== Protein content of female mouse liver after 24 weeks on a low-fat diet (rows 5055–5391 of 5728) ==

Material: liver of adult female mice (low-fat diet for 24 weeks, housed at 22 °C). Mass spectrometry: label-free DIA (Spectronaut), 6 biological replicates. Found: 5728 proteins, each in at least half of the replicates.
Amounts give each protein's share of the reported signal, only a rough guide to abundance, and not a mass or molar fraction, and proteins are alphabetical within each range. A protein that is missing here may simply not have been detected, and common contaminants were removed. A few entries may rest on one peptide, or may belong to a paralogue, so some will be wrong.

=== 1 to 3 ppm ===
Lysosomal cobalamin transporter ABCD4 (Abcd4) [O89016]; Monoacylglycerol lipase ABHD2 (Abhd2) [Q9QXM0]; Double-stranded RNA-specific adenosine deaminase (Adar) [Q99MU3]; Arf-GAP with GTPase, ANK repeat and PH domain-containing protein 3 (Agap3) [Q8VHH5]; 1-acyl-sn-glycerol-3-phosphate acyltransferase epsilon (Agpat5) [Q9D1E8]; A-kinase anchor protein 10, mitochondrial (Akap10) [O88845]; A-kinase anchor protein 13 (Akap13) [E9Q394]; A-kinase anchor protein 8 (Akap8) [Q9DBR0]; ALS2 C-terminal-like protein (Als2cl) [Q60I26]; Ankyrin repeat domain-containing protein 40 (Ankrd40) [Q5SUE8]; Amine oxidase [copper-containing] 3 (Aoc3) [O70423]; Apolipoprotein F (Apof) [Q91V80]; Cotranscriptional regulator ARB2A (Arb2a) [Q3TNH5]; Rho GTPase-activating protein 12 (Arhgap12) [Q8C0D4].
Rho GTPase-activating protein 45 (Arhgap45) [Q3TBD2]; Rho GTPase-activating protein 6 (Arhgap6) [O54834]; Rho guanine nucleotide exchange factor 2 (Arhgef2) [Q60875]; E3 ubiquitin-protein ligase ARIH2 (Arih2) [Q9Z1K6]; ADP-ribosylation factor-like protein 15 (Arl15) [Q8BGR6]; ADP-ribosylation factor-like protein 6-interacting protein 4 (Arl6ip4) [Q9JM93]; Arf-GAP with SH3 domain, ANK repeat and PH domain-containing protein 1 (Asap1) [Q9QWY8]; Asporin (Aspn) [Q99MQ4]; Calcium-transporting ATPase type 2C member 1 (Atp2c1) [Q80XR2]; Ataxin-3 (Atxn3) [Q9CVD2]; Late secretory pathway protein AVL9 homolog (Avl9) [Q80U56]; Galactosylgalactosylxylosylprotein 3-beta-glucuronosyltransferase 3 (B3gat3) [P58158]; BAG family molecular chaperone regulator 4 (Bag4) [Q8CI61]; BAR/IMD domain-containing adapter protein 2-like 1 (Baiap2l1) [Q9DBJ3].
Ribosome biogenesis protein BOP1 (Bop1) [P97452]; Bromodomain-containing protein 3 (Brd3) [Q8K2F0]; Glycoprotein-N-acetylgalactosamine 3-beta-galactosyltransferase 1 (C1galt1) [Q9JJ06]; CDK2-associated and cullin domain-containing protein 1 (Cacul1) [Q8R0X2]; Cell adhesion molecule 3 (Cadm3) [Q99N28]; Coiled-coil domain-containing protein 167 (Ccdc167) [Q9D162]; Coiled-coil domain-containing protein 50 (Ccdc50) [Q810U5]; Monocyte differentiation antigen CD14 (Cd14) [P10810]; Cell division cycle protein 23 homolog (Cdc23) [Q8BGZ4]; Cyclin-dependent kinase 2-associated protein 1 (Cdk2ap1) [O35207]; CCAAT/enhancer-binding protein beta (Cebpb) [P28033]; Protein CEBPZOS (Cebpzos) [Q8BTE5]; Chromosome alignment-maintaining phosphoprotein 1 (Champ1) [Q8K327]; Chromodomain-helicase-DNA-binding protein 2 (Chd2) [E9PZM4].
Charged multivesicular body protein 6 (Chmp6) [P0C0A3]; Beta-chimaerin (Chn2) [Q80XD1]; CLIP-associating protein 1 (Clasp1) [Q80TV8]; Chloride channel protein 2 (Clcn2) [Q9R0A1]; H(+)/Cl(-) exchange transporter 7 (Clcn7) [O70496]; Claudin domain-containing protein 1 (Cldnd1) [Q9CQX5]; C-type lectin domain family 1 member B (Clec1b) [Q9JL99]; Metal transporter CNNM3 (Cnnm3) [Q32NY4]; CCR4-NOT transcription complex subunit 10 (Cnot10) [Q8BH15]; CCR4-NOT transcription complex subunit 11 (Cnot11) [Q9CWN7]; Conserved oligomeric Golgi complex subunit 8 (Cog8) [Q9JJA2]; Collagen alpha-1(XV) chain (Col15a1) [O35206]; Collagen alpha-6(VI) chain (Col6a6) [Q8C6K9]; Cleavage and polyadenylation specificity factor subunit 4 (Cpsf4) [Q8BQZ5].
Cytokine receptor-like factor 3 (Crlf3) [Q9Z2L7]; Gamma-crystallin N (Crygn) [Q8VHL5]; RNA polymerase II subunit A C-terminal domain phosphatase (Ctdp1) [Q7TSG2]; Cytoplasmic tRNA 2-thiolation protein 2 (Ctu2) [Q3U308]; Pre-mRNA-splicing factor CWC22 homolog (Cwc22) [Q8C5N3]; Spliceosome-associated protein CWC27 homolog (Cwc27) [Q3TKY6]; Ubiquitin carboxyl-terminal hydrolase CYLD (Cyld) [Q80TQ2]; D-2-hydroxyglutarate dehydrogenase, mitochondrial (D2hgdh) [Q8CIM3]; Disabled homolog 2-interacting protein (Dab2ip) [Q3UHC7]; Probable ATP-dependent RNA helicase DDX41 (Ddx41) [Q91VN6]; Protein DENND6A (Dennd6a) [Q8BH65]; Diacylglycerol O-acyltransferase 2 (Dgat2) [Q9DCV3]; Putative pre-mRNA-splicing factor ATP-dependent RNA helicase DHX32 (Dhx32) [Q8BZS9]; DnaJ homolog subfamily A member 4 (Dnaja4) [Q9JMC3].
Dedicator of cytokinesis protein 2 (Dock2) [Q8C3J5]; Dedicator of cytokinesis protein 8 (Dock8) [Q8C147]; Dedicator of cytokinesis protein 9 (Dock9) [Q8BIK4]; Dipeptidase 1 (Dpep1) [P31428]; Zinc finger protein ubi-d4 (Dpf2) [Q61103]; Enhancer of mRNA-decapping protein 3 (Edc3) [Q8K2D3]; EGF-containing fibulin-like extracellular matrix protein 1 (Efemp1) [Q8BPB5]; ELAV-like protein 2 (Elavl2/Elavl4) [Q60899]; Very long chain fatty acid elongase 6 (Elovl6) [Q920L5]; Alpha-endosulfine (Ensa) [P60840]; Ectonucleoside triphosphate diphosphohydrolase 8 (Entpd8) [Q8K0L2]; Epsin-2 (Epn2) [Q8CHU3]; Eosinophil peroxidase (Epx) [P49290]; Transcription factor ETV6 (Etv6) [P97360].
40-kDa huntingtin-associated protein (F8a1) [Q00558]; Protein FAM83H (Fam83h) [Q148V8]; F-box/LRR-repeat protein 15 (Fbxl15) [Q91W61]; F-box/LRR-repeat protein 20 (Fbxl20) [Q9CZV8]; F-box only protein 4 (Fbxo4) [Q8CHQ0]; F-box only protein 46 (Fbxo46) [Q8BG80]; Forkhead box protein K1 (Foxk1) [P42128]; pre-rRNA 2'-O-ribose RNA methyltransferase FTSJ3 (Ftsj3) [Q9DBE9]; FYN-binding protein 1 (Fyb1) [O35601]; UAP56-interacting factor (Fyttd1) [Q91Z49]; GRB2-associated-binding protein 1 (Gab1) [Q9QYY0]; Glutamyl-tRNA(Gln) amidotransferase subunit C, mitochondrial (Gatc) [Q8CBY0]; Non-lysosomal glucosylceramidase (Gba2) [Q69ZF3]; GRIP and coiled-coil domain-containing protein 1 (Gcc1) [Q9D4H2].
Lysophospholipase D GDPD1 (Gdpd1) [Q9CRY7]; GDP-D-glucose phosphorylase 1 (Gdpgp1) [Q3TLS3]; Gem-associated protein 5 (Gemin5) [Q8BX17]; Gamma-glutamyl hydrolase (Ggh) [Q9Z0L8]; Golgi-associated plant pathogenesis-related protein 1 (Glipr2) [Q9CYL5]; Glomulin (Glmn) [Q8BZM1]; Guanine nucleotide-binding protein subunit beta-4 (Gnb4) [P29387]; Golgin subfamily A member 1 (Golga1) [Q9CW79]; G patch domain-containing protein 11 (Gpatch11) [Q3UFS4]; Glycosylphosphatidylinositol-anchored high density lipoprotein-binding protein 1 (Gpihbp1) [Q9D1N2]; G-protein coupled receptor 39 (Gpr39) [Q5U431]; Glutathione peroxidase 7 (Gpx7) [Q99LJ6]; General transcription factor 3C polypeptide 1 (Gtf3c1) [Q8K284]; General transcription factor 3C polypeptide 5 (Gtf3c5) [Q8R2T8].
Factor VII-activating protease (Habp2) [Q8K0D2]; HEAT repeat-containing protein 3 (Heatr3) [Q8BQM4]; Homer protein homolog 2 (Homer2) [Q9QWW1]; Homer protein homolog 3 (Homer3) [Q99JP6]; Protein Hook homolog 1 (Hook1) [Q8BIL5]; Protein Hook homolog 2 (Hook2) [Q7TMK6]; Heat shock 70 kDa protein 12B (Hspa12b) [Q9CZJ2]; Interferon-induced protein with tetratricopeptide repeats 2 (Ifit2) [Q64112]; Insulin-like growth factor 1 (Igf1) [P05017]; Inhibitor of nuclear factor kappa-B kinase subunit beta (Ikbkb) [O88351]; Interleukin-1 receptor antagonist protein (Il1rn) [P25085]; Mitochondrial inner membrane protease subunit 2 (Immp2l) [Q8BPT6]; Protein IMPACT (Impact) [O55091]; Integrator complex subunit 13 (IntS13) [Q8QZV7].
Integrator complex subunit 4 (Ints4) [Q8CIM8]; Integrator complex subunit 5 (Ints5) [Q8CHT3]; Integrator complex subunit 6 (Ints6) [Q6PCM2]; Interferon regulatory factor 2-binding protein 1 (Irf2bp1) [Q8R3Y8]; Insulin receptor substrate 1 (Irs1) [P35569]; Interferon-stimulated 20 kDa exonuclease-like 2 (Isg20l2) [Q3U1G5]; KN motif and ankyrin repeat domain-containing protein 3 (Kank3) [Q9Z1P7]; Kelch domain-containing protein 4 (Klhdc4) [Q921I2]; Ladinin-1 (Lad1) [P57016]; Laminin subunit alpha-4 (Lama4) [P97927]; Laminin subunit beta-1 (Lamb1) [P02469]; La-related protein 7 (Larp7) [Q05CL8]; Lipopolysaccharide-binding protein (Lbp) [Q61805]; Inner nuclear membrane protein Man1 (Lemd3) [Q9WU40].
LIM and cysteine-rich domains protein 1 (Lmcd1) [Q8VEE1]; Lipoprotein lipase (Lpl) [P11152]; Complex III assembly factor LYRM7 (Lyrm7) [Q9DA03]; Mitotic spindle assembly checkpoint protein MAD2A (Mad2l1) [Q9Z1B5]; E3 ubiquitin-protein transferase MAEA (Maea) [Q4VC33]; Transcription factor MafG (Mafg) [O54790]; Membrane-associated guanylate kinase, WW and PDZ domain-containing protein 3 (Magi3) [Q9EQJ9]; Mannosyl-oligosaccharide 1,2-alpha-mannosidase IB (Man1a2) [P39098]; Endoplasmic reticulum mannosyl-oligosaccharide 1,2-alpha-mannosidase (Man1b1) [A2AJ15]; Mitogen-activated protein kinase kinase kinase 5 (Map3k5) [O35099]; Mitogen-activated protein kinase kinase kinase kinase 5 (Map4k5) [Q8BPM2]; Serine/threonine-protein kinase MARK2 (Mark2) [Q05512]; MAP/microtubule affinity-regulating kinase 3 (Mark3) [Q03141]; Methionine--tRNA ligase, mitochondrial (Mars2) [Q499X9].
DNA replication licensing factor MCM2 (Mcm2) [P97310]; DNA replication licensing factor MCM6 (Mcm6) [P97311]; NAD-dependent malic enzyme, mitochondrial (Me2) [Q99KE1]; Male-enhanced antigen 1 (Mea1) [Q64327]; Mediator of RNA polymerase II transcription subunit 20 (Med20) [Q9R0X0]; 7SK snRNA methylphosphate capping enzyme (Mepce) [Q8K3A9]; Hepatocyte growth factor receptor (Met) [P16056]; Calcium uptake protein 1, mitochondrial (Micu1) [Q8VCX5]; GATOR2 complex protein MIOS (Mios) [Q8VE19]; E3 ubiquitin-protein ligase makorin-2 (Mkrn2) [Q9ERV1]; Mortality factor 4-like protein 2 (Morf4l2) [Q9R0Q4]; C-type mannose receptor 2 (Mrc2) [Q64449]; Double-strand break repair protein MRE11 (Mre11) [Q61216]; DNA mismatch repair protein Msh2 (Msh2) [P43247].
Methionyl-tRNA formyltransferase, mitochondrial (Mtfmt) [Q9D799]; Mitochondrial ribosome-associated GTPase 1 (Mtg1) [Q8R2R6]; Mitochondrial ubiquitin ligase activator of NFKB 1 (Mul1) [Q8VCM5]; Unconventional myosin-If (Myo1f) [P70248]; N-alpha-acetyltransferase 40 (Naa40) [Q8VE10]; SOSS complex subunit B1 (Nabp2) [Q8R2Y9]; N-acetyltransferase 8 (Nat8) [Q9JIY7]; Nibrin (Nbn) [Q9R207]; Nck-associated protein 1-like (Nckap1l) [Q8K1X4]; Nuclear receptor corepressor 1 (Ncor1) [Q60974]; Protein NEDD1 (Nedd1) [P33215]; Nuclear factor NF-kappa-B p100 subunit (Nfkb2) [Q9WTK5]; NF-kappa-B inhibitor alpha (Nfkbia) [Q9Z1E3]; Nitric oxide synthase-interacting protein (Nosip) [Q9D6T0].
Nuclear receptor subfamily 1 group I member 3 (Nr1i3) [O35627]; Nuclear receptor-binding protein 2 (Nrbp2) [Q91V36]; Nuclear exosome regulator NRDE2 (Nrde2) [Q80XC6]; Ribosome biogenesis protein NSA2 homolog (Nsa2) [Q9CR47]; Histone-lysine N-methyltransferase NSD3 (Nsd3) [Q6P2L6]; 8-oxo-dGDP phosphatase NUDT18 (Nudt18) [Q3U2V3]; ORM1-like protein 3 (Ormdl3) [Q9CPZ6]; Ig lambda-1 chain C region (P01843); Phosphofurin acidic cluster sorting protein 1 (Pacs1) [Q8K212]; Phosphofurin acidic cluster sorting protein 2 (Pacs2) [Q3V3Q7]; Serine/threonine-protein kinase PAK 1 (Pak1) [O88643]; 4'-phosphopantetheine phosphatase (Pank4) [Q80YV4]; Poly(A) polymerase alpha (Papola) [Q61183]; Protein mono-ADP-ribosyltransferase PARP10 (Parp10) [Q8CIE4].
Protein mono-ADP-ribosyltransferase PARP16 (Parp16) [Q7TMM8]; Probable proline--tRNA ligase, mitochondrial (Pars2) [Q8CFI5]; Protein PAT1 homolog 1 (Patl1) [Q3TC46]; Protein polybromo-1 (Pbrm1) [Q8BSQ9]; Phosducin-like protein (Pdcl) [Q9DBX2]; 3',5'-cyclic-AMP phosphodiesterase 4C (Pde4c) [Q3UEI1]; High affinity cAMP-specific and IBMX-insensitive 3',5'-cyclic phosphodiesterase 8A (Pde8a) [O88502]; Platelet-derived growth factor receptor beta (Pdgfrb) [P05622]; PDZ and LIM domain protein 4 (Pdlim4) [P70271]; Inactive tyrosine-protein kinase PEAK1 (Peak1) [Q69Z38]; Profilin-2 (Pfn2) [Q9JJV2]; Phosphorylase b kinase regulatory subunit alpha, skeletal muscle isoform (Phka1) [P18826]; Phosphoethanolamine/phosphocholine phosphatase (Phospho1) [Q8R2H9]; Pyridoxal phosphate phosphatase PHOSPHO2 (Phospho2) [Q9D9M5].
Phosphatidylinositol 4-kinase beta (Pi4kb) [Q8BKC8]; GPI-anchor transamidase component PIGT (Pigt) [Q8BXQ2]; GPI-anchor transamidase component PIGU (Pigu) [Q8K358]; Phosphatidylinositol 4,5-bisphosphate 3-kinase catalytic subunit beta isoform (Pik3cb) [Q8BTI9]; Phosphatidylinositol 4-phosphate 5-kinase type-1 gamma (Pip5k1c) [O70161]; 1-phosphatidylinositol 4,5-bisphosphate phosphodiesterase beta-1 (Plcb1) [Q9Z1B3]; 1-phosphatidylinositol 4,5-bisphosphate phosphodiesterase delta-1 (Plcd1) [Q8R3B1]; Inactive phospholipase C-like protein 2 (Plcl2) [Q8K394]; Phospholipid scramblase 3 (Plscr3) [Q9JIZ9]; DNA-directed RNA polymerases I and III subunit RPAC1 (Polr1c) [P52432]; DNA-directed RNA polymerase II subunit RPB7 (Polr2g) [P62488]; Nuclear envelope pore membrane protein POM 121 (Pom121) [Q8K3Z9]; Periostin (Postn) [Q62009]; Protein phosphatase 1L (Ppm1l) [Q8BHN0].
Apoptosis-stimulating of p53 protein 1 (Ppp1r13b) [Q62415]; Phosphatidylinositol 3,4,5-trisphosphate-dependent Rac exchanger 1 protein (Prex1) [Q69ZK0]; Vitamin K-dependent protein S (Pros1) [Q08761]; Protein PRRC2B (Prrc2b) [Q7TPM1]; Prostaglandin F2 receptor negative regulator (Ptgfrn) [Q9WV91]; Periodic tryptophan protein 2 homolog (Pwp2) [Q8BU03]; Peroxidasin homolog (Pxdn) [Q3UQ28]; Pyrroline-5-carboxylate reductase 2 (Pycr2) [Q922Q4]; Splicing factor C9orf78 homolog (Q3TQI7); Uncharacterized protein C6orf132 homolog (Q91Z58); Protein Njmu-R1 (Q9CYI0); Mitochondrial protein C2orf69 homolog (Q9D9H8); Queuine tRNA-ribosyltransferase catalytic subunit 1 (Qtrt1) [Q9JMA2]; R3H domain-containing protein 2 (R3hdm2) [Q80TM6].
GEL complex subunit OPTI (Rab5if) [Q9CQT9]; Ral GTPase-activating protein subunit beta (Ralgapb) [Q8BQZ4]; Ras GTPase-activating protein 3 (Rasa3) [Q60790]; Ras association domain-containing protein 6 (Rassf6) [Q80UQ2]; RNA-binding protein 7 (Rbm7) [Q9CQT2]; RNA 3'-terminal phosphate cyclase-like protein (Rcl1) [Q9JJT0]; Replication factor C subunit 5 (Rfc5) [Q9D0F6]; Man(5)GlcNAc(2)-PP-dolichol translocation protein RFT1 (Rft1) [Q8C3B8]; RAB6A-GEF complex partner protein 2 (Rgp1) [Q8BHT7]; Ribonuclease H2 subunit A (Rnaseh2a) [Q9CWY8]; E3 ubiquitin-protein ligase RNF125 (Rnf125) [Q9D9R0]; E3 ubiquitin-protein ligase RNF170 (Rnf170) [Q8CBG9]; E3 ubiquitin-protein ligase BRE1A (Rnf20) [Q5DTM8]; E3 ubiquitin-protein ligase BRE1B (Rnf40) [Q3U319].
RWD domain-containing protein 4 (Rwdd4) [Q9CPR1]; Histone deacetylase complex subunit SAP130 (Sap130) [Q8BIH0]; SAP30-binding protein (Sap30bp) [Q02614]; Protein-associating with the carboxyl-terminal domain of ezrin (Scyl3) [Q9DBQ7]; Syndecan-4 (Sdc4) [O35988]; Selenoprotein H (Selenoh) [Q3UQA7]; Semaphorin-4G (Sema4g) [Q9WUH7]; Splicing factor 3B subunit 5 (Sf3b5) [Q923D4]; SH3 domain-containing kinase-binding protein 1 (Sh3kbp1) [Q8R550]; SH2 domain-containing adapter protein B (Shb) [Q6PD21]; Signal-induced proliferation-associated protein 1 (Sipa1) [P46062]; Sickle tail protein (Skt) [A2AQ25]; Monocarboxylate transporter 8 (Slc16a2) [O70324]; Calcium/manganese antiporter SLC30A10 (Slc30a10) [Q3UVU3].
Proton-coupled zinc antiporter SLC30A5 (Slc30a5) [Q8R4H9]; Solute carrier family 35 member E1 (Slc35e1) [Q8CD26]; Choline transporter-like protein 1 (Slc44a1) [Q6X893]; Sodium/hydrogen exchanger 8 (Slc9a8) [Q8R4D1]; Gamma-synuclein (Sncg) [Q9Z0F7]; Snurportin-1 (Snupn) [Q80W37]; Secreted phosphoprotein 24 (Spp2) [Q8K1I3]; Serine palmitoyltransferase 2 (Sptlc2) [P97363]; SRSF protein kinase 1 (Srpk1) [O70551]; Cohesin subunit SA-1 (Stag1) [Q9D3E6]; Cohesin subunit SA-2 (Stag2) [O35638]; STING ER exit protein (Steep1) [Q8VDP2]; Stimulator of interferon genes protein (Sting1) [Q3TBT3]; Serine/threonine-protein kinase 25 (Stk25) [Q9Z2W1].
Serine/threonine-protein kinase 38-like (Stk38l) [Q7TSE6]; Syntaxin-2 (Stx2) [Q00262]; Surfeit locus protein 6 (Surf6) [P70279]; Transcription initiation factor TFIID subunit 9 (Taf9) [Q8VI33]; F-box-like/WD repeat-containing protein TBL1X (Tbl1x) [Q9QXE7]; Thromboxane-A synthase (Tbxas1) [P36423]; Transcription factor E3 (Tfe3) [Q64092]; Transforming growth factor beta-1-induced transcript 1 protein (Tgfb1i1) [Q62219]; Protein THEMIS2 (Themis2) [Q91YX0]; Fructose-2,6-bisphosphatase TIGAR (Tigar) [Q8BZA9]; Transmembrane emp24 domain-containing protein 3 (Tmed3) [Q78IS1]; E3 ubiquitin-protein ligase TM129 (Tmem129) [Q8K304]; Transmembrane protein 176B (Tmem176b) [Q9R1Q6]; Transmembrane protein 59 (Tmem59) [Q9QY73].
TATA element modulatory factor (Tmf1) [B9EKI3]; TOX high mobility group box family member 4 (Tox4) [Q8BU11]; Apoptosis-stimulating of p53 protein 2 (Tp53bp2) [Q8CG79]; Two pore calcium channel protein 1 (Tpcn1) [Q9EQJ0]; E3 ubiquitin-protein ligase TRIM21 (Trim21) [Q62191]; E3 ubiquitin-protein ligase TRIM47 (Trim47) [Q8C0E3]; tRNA (guanine(26)-N(2))-dimethyltransferase (Trmt1) [Q3TX08]; tRNA (guanine(37)-N(1))-methyltransferase (Trmt5) [Q9D0C4]; Mitochondrial tRNA-specific 2-thiouridylase 1 (Trmu) [Q9DAT5]; Hamartin (Tsc1) [Q9EP53]; Tuberin (Tsc2) [Q61037]; U5 small nuclear ribonucleoprotein TSSC4 (Tssc4) [Q9JHE7]; Tetratricopeptide repeat protein 19, mitochondrial (Ttc19) [Q8CC21]; Ubiquitin-conjugating enzyme E2 Q1 (Ube2q1) [Q7TSS2].
E3 ubiquitin-protein ligase UBR1 (Ubr1) [O70481]; E3 ubiquitin-protein ligase UBR3 (Ubr3) [Q5U430]; E3 ubiquitin-protein ligase UBR5 (Ubr5) [Q80TP3]; Uridine-cytidine kinase-like 1 (Uckl1) [Q91YL3]; Protein unc-93 homolog B1 (Unc93b1) [Q8VCW4]; Uracil phosphoribosyltransferase homolog (Uprt) [B1AVZ0]; Ubiquinol-cytochrome-c reductase complex assembly factor 3 (Uqcc3) [Q8K2T4]; Ubiquitin carboxyl-terminal hydrolase 3 (Usp3) [Q91W36]; U3 small nucleolar RNA-associated protein 15 homolog (Utp15) [Q8C7V3]; Proto-oncogene vav (Vav1) [P27870]; Vacuolar protein sorting-associated protein 37A (Vps37a) [Q8CHS8]; Vacuolar protein sorting-associated protein 37B (Vps37b) [Q8R0J7]; Vacuolar protein sorting-associated protein 41 homolog (Vps41) [Q5KU39]; Vacuolar protein sorting-associated protein 8 homolog (Vps8) [Q0P5W1].
Serine/threonine-protein kinase VRK2 (Vrk2) [Q8BN21]; Wings apart-like protein homolog (Wapl) [Q65Z40]; WD repeat-containing protein 3 (Wdr3) [Q8BHB4]; WD repeat-containing protein 37 (Wdr37) [Q8CBE3]; tRNA (guanine-N(7)-)-methyltransferase non-catalytic subunit WDR4 (Wdr4) [Q9EP82]; WD repeat-containing protein 46 (Wdr46) [Q9Z0H1]; Integrator complex assembly factor WDR73 (Wdr73) [Q9CWR1]; Winged helix repair factor 1 (Whr1) [Q9JHN8]; DNA repair protein complementing XP-C cells homolog (Xpc) [P51612]; Exportin-4 (Xpo4) [Q9ESJ0]; 3'-5' RNA helicase YTHDC2 (Ythdc2) [B2RR83]; Zinc finger CCCH domain-containing protein 11A (Zc3h11a) [Q6NZF1]; Zinc finger homeobox protein 4 (Zfhx4) [Q9JJN2]; Zinc finger protein 22 (Znf22) [Q9ERU3].
Zinc finger protein 593 (Znf593) [Q9DB42].